# Polar metabolites in Fusobacterium nucleatum cultures in Mega medium: 48 h versus 6 h of growth

Fusobacterium nucleatum is an anaerobic oral and gut bacterium associated with intestinal inflammation and colorectal cancer. It was grown anaerobically at 37°C in Mega medium, which is rich in peptone, yeast and meat extracts, sugars and Tween 80. Whole cultures, cells and spent medium together, were extracted for polar metabolites and measured by HILIC LC-MS in positive mode, comparing late with early growth.

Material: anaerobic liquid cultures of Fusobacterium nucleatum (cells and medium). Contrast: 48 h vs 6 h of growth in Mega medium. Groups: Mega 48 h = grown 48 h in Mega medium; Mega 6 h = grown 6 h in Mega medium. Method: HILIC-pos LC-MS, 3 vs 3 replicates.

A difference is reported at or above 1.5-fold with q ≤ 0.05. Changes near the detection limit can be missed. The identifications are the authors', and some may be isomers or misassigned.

Of 273 compounds compared, 20 were higher and 61 lower in “Mega 48 h” than in “Mega 6 h”.

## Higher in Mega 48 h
molecule	factor	same_direction_in	q
N-Acetyltryptophan	23×	3/3	1e-09
m-Coumaric acid	16×	3/3	2e-06
N-Acetylphenylalanine	12×	3/3	1e-09
N-Acetylleucine	7.2×	3/3	1e-09
N-Acetylvaline	7×	3/3	1e-09
Cytosine	7×	3/3	7e-09
N-Acetylmethionine	4.9×	3/3	1e-07
Putrescine	3.5×	3/3	3e-06
Deoxycytidine	3.4×	3/3	2e-05
N-Acetylornithine	2×	3/3	4e-07
Xanthosine	2×	3/3	5e-07
Anserine	1.8×	3/3	0.0003
Alanine	1.8×	3/3	1e-06
Gly-Asp	1.7×	3/3	0.001
Glycine	1.7×	3/3	2e-06
Proline	1.6×	3/3	2e-06
Histamine	1.6×	3/3	5e-05
7-Methylguanine	1.6×	3/3	1e-05
Tetradecylamine	1.5×	3/3	0.05
Arginine	1.5×	3/3	7e-06

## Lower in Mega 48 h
compound	factor	same_direction_in	q
Glycerophosphocholine	350×	3/3	9e-09
Tryptophan	190×	3/3	2e-11
Serine	190×	3/3	8e-05
Glutamic acid	120×	3/3	7e-08
Histidine	120×	3/3	3e-08
Asp-Val	92×	3/3	3e-06
Lysine	82×	3/3	1e-09
Methionine	50×	3/3	8e-10
N-Acetylhistidine	45×	3/3	1e-07
Urocanic acid	23×	3/3	2e-07
Phe-Phe	23×	3/3	5e-05
Phe-Leu	20×	3/3	1e-08
Threonine	16×	3/3	1e-09
Pyroglutamic acid	15×	3/3	9e-09
Asparagine	14×	3/3	8e-10
Gln-Phe	12×	3/3	6e-06
N-Acetylaspartic acid	8.1×	3/3	0.0002
Ile-Lys	7.2×	3/3	1e-05
Phe-Arg	6.4×	3/3	0.007
Val-Lys	6.3×	3/3	0.0003
N-Acetylserine	6.2×	3/3	6e-06
Pterin	4.6×	3/3	5e-08
N-Acetylisoputreanine	3.8×	3/3	7e-08
Hippuric acid	3.7×	3/3	2e-05
Methionyl-Valine	3.7×	3/3	2e-07
Trp-Phe	3.6×	3/3	1e-06
Met-Phe	3.5×	3/3	1e-06
Phe-Trp	3.4×	3/3	0.001
Tyr-Tyr	3.4×	3/3	0.0001
Isoleucyl-Phenylalanine	3.2×	3/3	4e-08
Tyrosyl-Tryptophan	3.2×	3/3	5e-05
Val-Arg	3×	3/3	4e-06
Phe-Tyr	2.9×	3/3	2e-06
Met-Gln	2.9×	3/3	1e-05
Met-Ile	2.8×	3/3	6e-07
Ile-Ile	2.8×	3/3	2e-07
Trp-Tyr	2.8×	3/3	0.003
Pro-His	2.7×	3/3	9e-07
Met-Thr	2.6×	3/3	2e-05
Ile-Trp	2.4×	3/3	4e-06
Ile-Val	2.4×	3/3	1e-07
Threonyl-Tryptophan	2.3×	3/3	4e-06
N-Acetylglutamic acid	2.3×	3/3	9e-07
Val-Phe	2.2×	3/3	3e-07
Tyr-Met	2.2×	3/3	2e-05
Ile-Met	2.2×	3/3	1e-05
Trp-Met	2.2×	3/3	0.0006
Nicotinic acid	1.9×	3/3	7e-07
Trp-Ile	1.9×	3/3	4e-06
Pantothenic acid	1.8×	3/3	9e-07
Lysyl-Glycine	1.8×	3/3	0.0003
Val-Glu	1.7×	3/3	2e-05
Leucyl-Tyrosine	1.7×	3/3	8e-06
Tyr-Leu	1.7×	3/3	2e-06
Ser-Lys	1.7×	3/3	0.0002
Pseudouridine	1.7×	3/3	0.0001
Methionine sulfoxide	1.7×	3/3	3e-05
Valyl-tryptophan	1.6×	3/3	1e-05
Ser-Trp	1.6×	3/3	5e-06
Tyrosyl-Valine	1.6×	3/3	5e-06
Ile-Glu	1.5×	3/3	8e-06

Free amino acids such as serine, glutamate, histidine, lysine, methionine and threonine fall by one to two orders of magnitude, along with several dipeptides. This fits the amino-acid fermenting metabolism of F. nucleatum. Several N-acetylated amino acids and putrescine accumulate as the culture ages.